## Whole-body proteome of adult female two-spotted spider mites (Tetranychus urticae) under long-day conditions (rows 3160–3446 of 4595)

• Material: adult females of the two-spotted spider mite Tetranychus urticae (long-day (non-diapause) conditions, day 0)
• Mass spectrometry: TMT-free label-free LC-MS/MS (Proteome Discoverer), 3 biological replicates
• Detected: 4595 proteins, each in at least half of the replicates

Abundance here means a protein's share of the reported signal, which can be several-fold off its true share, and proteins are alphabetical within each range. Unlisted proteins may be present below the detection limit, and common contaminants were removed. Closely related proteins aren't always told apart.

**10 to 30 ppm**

| id | name |
| --- | --- |
| tetur01g00320 | length:486 (Akt1) (Akt1) (n/a) (RAC-beta serine/threonine-protein kinase) |
| tetur01g06330 | length:111 (n/a) (PHD finger-like domain-containing protein 5A) |
| tetur01g08790 | length:459 (n/a) (ankyrin repeat domain-containing protein 50) |
| tetur01g09520 | length:345 (n/a) (CG3004-PA) |
| tetur01g12860 | length:775 (n/a) (PREDICTED: similar to component of oligomeric golgi complex 5) |
| tetur01g13290 | length:65 (SSPA5) (Small Secreted Protein, family A) (n/a) (Hypothetical protein) |
| tetur01g13320 | length:102 (SSPA1) (Small Secreted Protein, family A) (n/a) (Hypothetical protein) |
| tetur01g13580 | length:792 (n/a) (leucyl-tRNA synthetase) |
| tetur01g16190 | length:374 (n/a) (Hypothetical protein) |
| tetur02g00740 | length:621 (Mitf) (mitf) (HLH) (Helix-loop-helix DNA-binding domain) |
| tetur02g01570 | length:669 (n/a) (dymeclin) |
| tetur02g02190 | length:571 (n/a) (tRNA) |
| tetur02g03340 | length:171 (TeturLY6_UPAR3a) (LY6_UPAR protein) (n/a) (Three finger domain protein (TFD)) (n/a) (Hypothetical protein) |
| tetur02g04980 | length:196 (n/a) (Hypothetical protein) |
| tetur02g05660 | length:839 (n/a) (histone deacetylase 6 isoform A) |
| tetur02g09840 | length:179 (n/a) (putative glycosyltransferase) |
| tetur02g11640 | length:419 (n/a) (putative N-acetylglucosamine-6-phosphate deacetylase) |
| tetur02g13050 | length:666 (n/a) (Hypothetical protein) |
| tetur02g13630 | length:359 (n/a) (Hypothetical protein) |
| tetur02g14400 | length:500 (CYP392A10v2) (Cytochrome P450 - CYP392A10v2) |
| tetur03g00410 | length:268 (n/a) (oligoribonuclease) |
| tetur03g05320 | length:359 (n/a) (dehydrogenase/reductase) |
| tetur03g05520 | length:649 (n/a) (conserved hypothetical protein) |
| tetur03g05550 | length:1941 (BFA-resistant GE) (Golgi-specific brefeldin A-resistance guanine nucleotide exchange factor 1) |
| tetur03g06030 | length:94 (n/a) (cell division protein BolA) |
| tetur03g06140 | length:320 (n/a) (PREDICTED: similar to ATP synthase mitochondrial F1 complex assembly factor 1) |
| tetur03g07630 | length:681 (n/a) (V-type proton ATPase 116 kDa subunit a isoform 1) |
| tetur03g08090 | length:277 (female lethal d ) (female lethal d homolog |
| tetur04g00680 | length:263 (n/a) (Ribonuclease Oy) |
| tetur04g03490 | length:967 (n/a) (unnamed protein product) |
| tetur04g03580 | length:226 (n/a) (Hypothetical protein) |
| tetur04g04560 | length:242 (SSPE1) (Small Secreted Protein, Family E) (SSPE1) (Hypothetical protein) (n/a) (Hypothetical protein) |
| tetur04g05070 | length:506 (slmb) (supernumerary limbs) (n/a) (unnamed protein product) |
| tetur04g06770 | length:543 (TuCCE-25) (Carboxyl/cholinesterase) |
| tetur04g08060 | length:374 (n/a) (hypothetical protein) |
| tetur04g08620 | length:263 (n/a) (intradiol ring-cleavage dioxygenase) |
| tetur05g01830 | length:342 (n/a) (serine-threonine kinase receptor-associated protein) |
| tetur05g01860 |  |
| tetur05g02060 | length:587 (n/a) (KIF1-binding protein) |
| tetur05g02520 | length:294 (n/a) (protein YIPF1) |
| tetur05g04400 | length:342 (n/a) (WD-repeat protein, putative) |
| tetur05g06210 | length:299 (n/a) (DNA-directed RNA polymerase III subunit RPC6) |
| tetur05g07670 | length:1256 (Sara) (Smad anchor for receptor activation (Sara)) (n/a) (PREDICTED: zinc finger, FYVE domain containing 9) |
| tetur05g08850 | length:697 (n/a) (myotubularin-related protein 7) |
| tetur06g00930 | length:131 (PVK) (Neuropeptide Precursor.) (PVK) (Neuropeptide Precursor.) (PVK) (Neuropeptide Precursor.) (PVK) (Neuropeptide Precursor) |
| tetur06g01540 | length:742 (NRF6L2) (Nose resistant to fluoxetine protein 6, drop dead homolog) (n/a) (conserved hypothetical protein) |
| tetur06g03040 | length:337 (TuPap-46) (Cathepsin L) |
| tetur06g03210 | length:729 (n/a) (DNA replication licensing factor mcm5) |
| tetur06g04630 | length:191 (n/a) (protein LZIC) |
| tetur06g05320 | length:396 (n/a) (Hypothetical protein) |
| tetur06g05610 | length:663 (n/a) (DEAD box ATP-dependent RNA helicase) (n/a) (PREDICTED: DEAD) |
| tetur07g01050 | length:545 (Iws1) (IWS1 homolog) (n/a) (unnamed protein product) |
| tetur07g01070 | length:690 (n/a) (exocyst complex component 7) |
| tetur07g02450 | length:64 (COX17) (Cytochrome c oxidase copper chaperone) (n/a) (Hypothetical protein) |
| tetur07g03890 | length:459 (n/a) (hypothetical protein) |
| tetur07g06410 | length:494 (CYP392A1) (Cytochrome P450 - CYP392A1) |
| tetur07g07180 | length:385 (n/a) (IST1 homolog) |
| tetur08g00560 | length:358 (n/a) (hypothetical protein BRAFLDRAFT_78603) |
| tetur08g01350 | length:338 (n/a) (unnamed protein product) |
| tetur08g03030 | length:808 (n/a) (unnamed protein product) |
| tetur08g03950 | length:358 (n/a) (aspartylglucosaminidase) |
| tetur08g06420 | length:298 (n/a) (39S ribosomal protein L46, mitochondrial precursor) |
| tetur08g06680 | length:210 (n/a) (coiled-coil domain-containing protein 25) |
| tetur08g07560 | length:392 (n/a) (conserved hypothetical protein) |
| tetur09g01330 | length:518 (n/a) (discs, large homolog 2) |
| tetur09g02710 | length:149 (n/a) (Probable mitochondrial 28S ribosomal protein S6) |
| tetur09g02870 | length:317 (n/a) (short chain dehydrogenase/reductase family 16C, member 5) |
| tetur09g03940 | length:348 (n/a) (viral A-type inclusion protein) |
| tetur09g06280 | length:161 (n/a) (conserved hypothetical protein) |
| tetur10g00290 | length:1412 (n/a) (PREDICTED: similar to CG31028 CG31028-PB) |
| tetur10g00670 | length:144 (n/a) (PREDICTED: similar to CG12400 CG12400-PA) |
| tetur10g02100 | length:272 (n/a) (mitochondrial ribosomal protein S2) |
| tetur10g04600 | length:1147 (n/a) (protein tyrosine phosphatase, receptor type, f polypeptide) |
| tetur10g05200 | length:224 (n/a) (Vesicle transport protein SEC20) |
| tetur11g00680 | length:702 (n/a) (fru) |
| tetur11g02560 | length:252 (n/a) (unnamed protein product) |
| tetur11g03300 | length:216 (n/a) (Charged multivesicular body protein 5) |
| tetur11g05420 | length:218 (n/a) (Hypothetical protein) |
| tetur11g06020 | length:74 (n/a) (cytochrome c oxidase polypeptide VIII) |
| tetur11g06140 | length:440 (n/a) (acid phosphatase-1) |
| tetur13g00150 | length:475 (n/a) (nuclear respiratory factor 1) |
| tetur14g00450 | length:802 (n/a) (hypothetical protein BRAFLDRAFT_124962) |
| tetur15g00990 | length:658 (n/a) (integrator complex subunit 9) |
| tetur15g02150 | length:528 (n/a) (Hypothetical protein) |
| tetur15g03310 | length:125 (n/a) (RecName: Full) |
| tetur17g00140 | length:539 (n/a) (PREDICTED: hypothetical protein) |
| tetur17g02340 | length:305 (n/a) (Hypothetical protein) |
| tetur17g02800 | length:1235 (n/a) (hypothetical protein TRIADDRAFT_64188) |
| tetur17g03450 | length:1690 (LTN1) (listerin E3 ubiquitin protein ligase 1, putative) (n/a) (PREDICTED: similar to Zinc finger protein 294) |
| tetur18g00660 | length:200 (n/a) (PREDICTED: hypothetical protein) |
| tetur18g01240 | length:180 (n/a) (28S ribosomal protein S24, mitochondrial precursor) |
| tetur18g01560 | length:233 (n/a) (ribosomal biogenesis protein Gar2) |
| tetur18g02930 | length:377 (n/a) (PREDICTED: similar to npdc-1) |
| tetur18g03010 | length:307 (n/a) (DNA damage-regulated autophagy modulator protein 2) |
| tetur19g02260 | length:473 (SP34/M) (Serine protease, multidomain) (SP34) (Serine protease) |
| tetur20g01350 | length:300 (n/a) (unnamed protein product) |
| tetur21g00520 | length:657 (n/a) (unnamed protein product) |
| tetur21g00790 | length:237 (n/a) (Hypothetical protein) |
| tetur21g02560 | length:334 (n/a) (inactive hydroxysteroid dehydrogenase-like protein 1) |
| tetur22g01210 | length:166 (n/a) (PREDICTED: similar to peritrophin 1) |
| tetur24g01890 | length:211 (SELT1) (Selenoprotein T homologue) |
| tetur24g02190 | length:267 (n/a) (unnamed protein product) |
| tetur26g00720 | length:284 (RPF1) (ribosome production factor 1 |
| tetur26g01890 | length:1417 (n/a) (PREDICTED: similar to raptor) |
| tetur26g02600 | length:790 (n/a) (protein kinase C binding protein 1) |
| tetur27g00200 | length:1138 (n/a) (PAB-dependent poly) |
| tetur27g00310 | length:108 (n/a) (PREDICTED: similar to enhancer of yellow 2 homolog) |
| tetur28g01980 | length:77 (n/a) (Signal recognition particle 9 kDa protein) |
| tetur29g00370 | length:231 (n/a) (Hypothetical protein) |
| tetur29g01160 | length:325 (TM177) (Conserved three-pass transmembrane protein 177) (n/a) (transmembrane protein, putative) |
| tetur31g00500 | length:733 (n/a) (phosphorylase b kinase regulatory subunit beta) |
| tetur31g00880 | length:199 (ApoD27) (Apolipoprotein D precursor) (n/a) (unnamed protein product) |
| tetur32g01100 | length:717 (nct) (nicastrin) (n/a) (nicastrin) |
| tetur33g00200 | length:555 (n/a) (unnamed protein product) |
| tetur35g01120 | length:181 (n/a) (RNA-binding protein PNO1) |
| tetur46g00150 | length:503 (CYP385C4v2) (Cytochrome P450 - CYP385C4v2) |
| tetur60g00020 | length:467 (TuLeg-9) (Legumain) |

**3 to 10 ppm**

| id | protein |
| --- | --- |
| tetur01g01860 | length:340 (n/a) (serine/arginine repetitive matrix 1) |
| tetur01g06500 | length:254 (n/a) (chaperone protein DnaJ) |
| tetur01g10270 | length:579 (n/a) (unnamed protein product) |
| tetur01g14370 | length:317 (n/a) (vacuolar protein sorting-associated protein VTA1 homolog) |
| tetur01g14780 | length:1250 (Spz3) (unknown function) |
| tetur01g15440 | length:335 (n/a) (splicing factor 3A subunit 2) |
| tetur01g16391 | length:113 (n/a) (hypothetical protein) |
| tetur02g01240 | length:682 (n/a) (unnamed protein product) |
| tetur02g03870 | length:237 (n/a) (RNA polymerase II-associated protein 3) |
| tetur02g03930 | length:312 (n/a) (variable lymphocyte receptor A) |
| tetur02g04090 | length:457 (n/a) (synaptotagmin) (n/a) (unnamed protein product) |
| tetur02g04470 | length:265 (n/a) (unnamed protein product) |
| tetur02g06320 | length:1310 (n/a) (PREDICTED: similar to lethal) |
| tetur02g08510 | length:281 (n/a) (protein MAK16 homolog) |
| tetur02g10930 | length:665 (n/a) (PREDICTED: GUF1 GTPase homolog) |
| tetur02g11480 | length:427 (n/a) (probable saccharopine dehydrogenase) |
| tetur02g13620 | length:182 (n/a) (30S ribosomal protein S12) |
| tetur02g14020 | length:502 (CYP392A8) (Cytochrome P450 - CYP392A8) |
| tetur02g14220 | length:103 (n/a) (PREDICTED: similar to enhancer of yellow 2 homolog) |
| tetur02g14450 | length:275 (n/a) (Hypothetical protein) |
| tetur03g01000 | length:465 (n/a) (arginyl-tRNA synthetase) |
| tetur03g01550 | length:388 (n/a) (PREDICTED: hypothetical protein) |
| tetur03g02540 | length:537 (n/a) (acetyl-coenzyme A transporter 1) |
| tetur03g04340 | length:428 (n/a) (unnamed protein product) |
| tetur03g05170 | length:722 (TOM) (Tomosyn, Syntaxin-1-binding protein) |
| tetur03g05460 | length:1155 (n/a) (unnamed protein product) |
| tetur03g06450 | length:648 (n/a) (dihydroxyacetone phosphate acyltransferase) |
| tetur03g06490 | length:415 (n/a) (ubiquitin carboxyl-terminal hydrolase 30) |
| tetur03g08500 | length:332 (n/a) (ketohexokinase) |
| tetur03g09350 | length:492 (n/a) (unnamed protein product) |
| tetur04g02960 | length:140 (n/a) (mediator of RNA polymerase II transcription subunit 21) |
| tetur04g03660 | length:1737 (Alpha-macroglobu) (Alpha-macroglobulin) (Tep1) (Dm Tep-genes ortholog) |
| tetur04g08830 | length:1049 (n/a) (ARAP1 protein) |
| tetur04g08900 | length:2136 (n/a) (PREDICTED: hypothetical protein) |
| tetur04g09160 | length:137 (n/a) (28S ribosomal protein S18A, putative) |
| tetur05g00720 | length:326 (n/a) (variable lymphocyte receptor A) |
| tetur05g01450 | length:505 (n/a) (unnamed protein product) |
| tetur05g02540 | length:299 (n/a) (heterogeneous nuclear ribonucleoprotein K) |
| tetur05g02850 | length:309 (n/a) (unnamed protein product) |
| tetur05g03740 | length:618 (n/a) (vacuolar protein sorting-associated protein 33A) |
| tetur05g05310 | length:652 (n/a) (exosome component 10) |
| tetur05g06020 | length:400 (EPT1) (sn-1,2-diacylglycerol ethanolamine and/or cholinephosphotranferase) |
| tetur05g07100 | length:129 (n/a) (chromosome 7 open reading frame 23) |
| tetur05g07730 | length:207 (n/a) (clathrin light chain) |
| tetur05g08130 | length:275 (n/a) (diphthine synthase) |
| tetur05g08990 | length:205 (n/a) (COMM domain-containing protein 10) |
| tetur05g09150 | length:241 (n/a) (tRNA) |
| tetur06g00430 | length:400 (n/a) (PREDICTED: similar to otoferlin) |
| tetur06g00700 | length:1380 (n/a) (PREDICTED: similar to conserved hypothetical protein) |
| tetur06g01060 | length:129 (TuCPI-22) (Cystatin) |
| tetur06g01320 | length:1202 (n/a) (unnamed protein product) |
| tetur06g02440 | length:135 (n/a) (protein kinase C alpha type) |
| tetur06g04100 | length:450 (n/a) (NEDD8-activating enzyme E1 catalytic subunit) |
| tetur06g04210 | length:392 (C/EBP) (CCAAT/enhancer binding protein alpha) (bZIP_2) (Basic region leucine zipper) |
| tetur06g04560 | length:262 (n/a) (Hypothetical protein) |
| tetur06g05140 | length:2724 (n/a) (furry homolog) |
| tetur06g06420 | length:496 (n/a) (glutamyl-tRNA synthetase) |
| tetur07g00300 | length:337 (n/a) (Dna-J) |
| tetur07g03410 | length:480 (n/a) (PREDICTED: USP6 N-terminal like) |
| tetur07g03640 | length:214 (n/a) (synaptosomal-associated protein 25) |
| tetur07g04220 | length:385 (n/a) (unnamed protein product) |
| tetur07g04290 | length:1325 (TuABCC-21) (ABC-transporter, class C) |
| tetur07g06230 | length:432 (n/a) (unnamed protein product) |
| tetur07g06620 | length:311 (n/a) (solute carrier family 25) |
| tetur07g06930 | length:565 (n/a) (unnamed protein product) |
| tetur08g00440 | length:505 (n/a) (unnamed protein product) |
| tetur08g03300 | length:306 (n/a) (WD repeat domain phosphoinositide-interacting protein 3) |
| tetur08g03360 | length:134 (n/a) (mitogen-activated protein kinase scaffold protein 1) |
| tetur08g03700 | length:238 (n/a) (dehydrogenase/reductase SDR family member 7) |
| tetur08g04250 | length:326 (n/a) (Hypothetical protein) |
| tetur08g05010 | length:334 (TuPap-11) (Cathepsin B) |
| tetur08g06030 | length:450 (TuLeg-16) (Legumain) |
| tetur09g01590 | length:99 (n/a) (Hypothetical protein) |
| tetur09g02240 | length:623 (MRE11) (Double-strand break repair protein MRE11A |
| tetur09g02520 | length:79 (n/a) (MGR2 homolog) |
| tetur09g03160 | length:83 (n/a) (conserved hypothetical protein) |
| tetur09g03320 | length:525 (n/a) (peptide-N) |
| tetur09g04210 | length:999 (n/a) (unnamed protein product) |
| tetur10g02130 | length:275 (n/a) (N) |
| tetur10g03480 | length:652 (n/a) (conserved hypothetical protein) |
| tetur10g04270 | length:334 (n/a) (unnamed protein product) |
| tetur11g00880 | length:620 (n/a) (Hypothetical protein) |
| tetur11g02250 | length:194 (n/a) (GE10869) |
| tetur11g02510 | length:387 (n/a) (acyl-CoA:lysophosphatidylglycerol acyltransferase 1) |
| tetur11g03250 | length:771 (n/a) (unnamed protein product) |
| tetur11g03510 | length:442 (n/a) (unnamed protein product) |
| tetur11g03830 | length:259 (n/a) (conserved hypothetical protein) |
| tetur11g04270 | length:625 (dl) (dorsal) |
| tetur11g04470 | length:171 (n/a) (serum amyloid A protein-like) |
| tetur11g05800 | length:188 (n/a) (unnamed protein product) |
| tetur11g05960 | length:241 (n/a) (DnaJ homolog subfamily C member 8) |
| tetur11g06040 | length:1127 (n/a) (tumor protein p53 binding protein 1) |
| tetur11g06100 | length:809 (n/a) (unnamed protein product) |
| tetur11g06400 | length:319 (n/a) (hypothetical protein) |
| tetur12g00440 | length:466 (n/a) (hypothetical protein IscW_ISCW007148) |
| tetur12g00580 | length:166 (n/a) (Hypothetical protein) |
| tetur12g01170 | length:202 (CSL4) (exosomal core protein CSL4 homolog, 3-5 exonuclease) |
| tetur12g01850 | length:346 (TuPap-35) (Cathepsin L) |
| tetur12g03150 | length:456 (n/a) (unnamed protein product) |
| tetur12g03160 | length:514 (n/a) (Hypothetical protein) |
| tetur13g00320 | length:88 (n/a) (DPH3 homolog) |
| tetur13g02770 | length:369 (n/a) (activating signal cointegrator 1 complex subunit 1) |
| tetur13g03380 | length:274 (n/a) (protein YIF1A) |
| tetur13g03820 | length:199 (n/a) (RecName: Full) |
| tetur13g03840 | length:310 (n/a) (serine-threonine kinase receptor-associated protein) |
| tetur13g04070 | length:233 (n/a) (Hypothetical protein) |
| tetur14g01750 | length:1152 (n/a) (DNA mismatch repair protein MutS) |
| tetur14g02060 | length:145 (MDL8) (Conserved secreted protein with MD-2-related lipid recognition domain. ALL2 Group-2 allergen) (n/a) (unnamed protein product) |
| tetur14g03170 | length:114 (n/a) (Hypothetical protein) |
| tetur15g01510 | length:355 (n/a) (replication factor C subunit 3) |
| tetur15g01700 | length:272 (n/a) (exosome complex exonuclease RRP4) |
| tetur16g01170 | length:408 (n/a) (Hypothetical protein) |
| tetur16g01400 | length:838 (n/a) (depsiphilin) |
| tetur16g02800 | length:677 (FUS) (RNA binding protein fusilli |
| tetur17g00670 | length:366 (n/a) (unnamed protein product) |
| tetur17g03430 | length:465 (n/a) (cathepsin A) |
| tetur18g00690 | length:200 (n/a) (Hypothetical protein) |
| tetur18g00920 | length:1307 (n/a) (integrator complex subunit 1) |
| tetur18g01380 | length:615 (n/a) (T-cell immunomodulatory protein) |
| tetur18g01640 | length:1904 (n/a) (TAF1 RNA polymerase II, TATA box binding protein) |
| tetur18g01800 | length:1213 (n/a) (still life, putative) |
| tetur18g02760 | length:1321 (n/a) (PREDICTED: similar to neuroblastoma-amplified protein) |
| tetur18g03410 | length:376 (n/a) (PREDICTED: hypothetical protein) |
| tetur18g03701 | length:205 (UBE2K) (Ubiquitin-conjugating enzyme E2) (n/a) (hypothetical protein) |
| tetur19g00600 | length:368 (n/a) (PREDICTED: hypothetical protein) |
| tetur19g00730 | length:420 (n/a) (PREDICTED: similar to M-phase phosphoprotein 10) |
| tetur19g01230 | length:439 (n/a) (Hypothetical protein) |
| tetur19g01300 | length:520 (n/a) (peptidyl-prolyl cis-trans isomerase-like 2) |
| tetur19g01310 | length:403 (n/a) (PREDICTED: lectin, galactose binding, soluble 8-like) |
| tetur19g03060 | length:223 (CSRP) (cysteine and glycine-rich protein) (n/a) (cysteine and glycine-rich protein 2) |
| tetur19g03130 | length:647 (rfx2) (fx transcription factor) |
| tetur20g00290 | length:510 (CYP392B3) (Cytochrome P450 - CYP392B3) |
| tetur21g00950 | length:165 (n/a) (PREDICTED: similar to mitochondrial ribosomal protein S10) |
| tetur21g01760 | length:183 (n/a) (39S ribosomal protein L30, mitochondrial precursor) |
| tetur21g02220 | length:454 (n/a) (enabled homolog) |
| tetur22g01420 | length:325 (n/a) (carbonic anhydrase) |
| tetur22g02020 | length:189 (n/a) (COMM domain containing 8) |
| tetur23g01020 | length:131 (TAF9) (Transcription initiation factor TFIID subunit 9) (n/a) (Transcription initiation factor TFIID subunit 9) |
| tetur23g02040 | length:206 (n/a) (Hypothetical protein) |
| tetur24g00630 | length:150 (n/a) (protein of unknown function DUF938) |
| tetur24g01500 | length:252 (n/a) (phospholipase A2 precursor, putative) |
| tetur24g01580 | length:255 (n/a) (GK19605) |
| tetur25g00800 | length:750 (n/a) (phosphatidate phosphatase LPIN3) |
| tetur25g01740 | length:395 (n/a) (nucleolar complex protein 4 homolog) |
| tetur26g00740 | length:242 (n/a) (ras-related protein Rab-32) |
| tetur26g01330 | length:705 (n/a) (PREDICTED: ecotropic viral integration site 5-like) |
| tetur26g01360 | length:558 (BCDOX-2) (Carotenoid Oxygenase) (n/a) (RecName: Full) |
| tetur26g01600 | length:512 (n/a) (aarF domain containing kinase 1 precursor) |
| tetur27g00070 | length:537 (n/a) (hypothetical protein) |
| tetur27g01700 | length:407 (n/a) (Hypothetical protein) |
| tetur27g01970 | length:771 (n/a) (Hypothetical protein) |
| tetur28g02230 | length:166 (n/a) (Hypothetical protein) |
| tetur30g00310 | length:586 (n/a) (zinc finger CCCH domain-containing protein 11A) |
| tetur30g00330 | length:129 (n/a) (protein AATF) |
| tetur30g01480 | length:357 (n/a) (pantothenate kinase 3) |
| tetur30g01710 | length:289 (n/a) (Hypothetical protein) |
| tetur30g01750 | length:60 (n/a) (PREDICTED: hypothetical protein) |
| tetur32g00230 | length:115 (n/a) (Hypothetical protein) |
| tetur32g02180 | length:196 (CBR1p) (Carbonyl reductase |
| tetur33g00420 | length:288 (n/a) (unnamed protein product) |
| tetur33g00870 | length:133 (n/a) (Hypothetical protein) |
| tetur33g00900 | length:468 (n/a) (asparagine-linked glycosylation protein 11 homolog) |
| tetur33g01210 | length:380 (Mdt) (RNA binding) |
| tetur35g00610 | length:434 (n/a) (TBC1 domain family member 20) |
| tetur35g01360 | length:657 (TuABCD-02) (ABC-transporter, class D) |
| tetur38g00280 | length:799 (n/a) (unnamed protein product) |
| tetur39g00780 | length:153 (n/a) (vitellogenin1) |
| tetur40g00260 | length:1566 (DGK2) (diacylglycerol kinase zeta homolog) (n/a) (diacylglycerol kinase zeta) |
| tetur547g00010 | length:221 (n/a) (variable lymphocyte receptor A) |
| tetur58g00100 | length:253 (n/a) (Hypothetical protein) |